Tc00.1047053511727.160, RRM domain-containing protein in Trypanosoma cruzi [Q4DY42]

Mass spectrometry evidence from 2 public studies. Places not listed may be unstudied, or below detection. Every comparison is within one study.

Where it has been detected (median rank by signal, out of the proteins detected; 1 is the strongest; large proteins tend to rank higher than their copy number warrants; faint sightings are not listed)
• amastigotes; #650 of 4700 (1 study)
• epimastigotes; #1300 of 7500 (1 study)
• trypomastigotes; #920 of 3400 (1 study)
• cultured cells (Trypanosoma cruzi with Rattus norvegicus); #950 of 3100 (1 study)
• cultured cells; #1100 of 3200 (1 study)